# Drosophila melanogaster GEO12024p1 (Dmel\CG15019)

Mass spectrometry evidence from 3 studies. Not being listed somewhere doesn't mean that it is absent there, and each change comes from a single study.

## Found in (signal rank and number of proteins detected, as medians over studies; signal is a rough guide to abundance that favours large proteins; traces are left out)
- larva  #2400 of 5000 (1 study)
- prepupa  #3600 of 6900 (1 study)

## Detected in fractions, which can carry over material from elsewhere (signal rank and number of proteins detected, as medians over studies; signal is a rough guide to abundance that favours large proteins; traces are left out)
- L2-4 cells, final pellet  #480 of 3300 (1 study)
- L2-4 cells, membranes  #670 of 3900 (1 study)
- L2-4 cells, chromatin  #690 of 3400 (1 study)
- L2-4 cells, cytoplasm  #700 of 3300 (1 study)
- L2-4 cells, soluble nuclear extract  #790 of 3800 (1 study)

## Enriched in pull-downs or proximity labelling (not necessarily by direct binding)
- H2A.Z-FlagHA pull-down vs control pull-down, in anti-FLAG pull-downs from Drosophila melanogaster ovaries: 4.2× (n=3)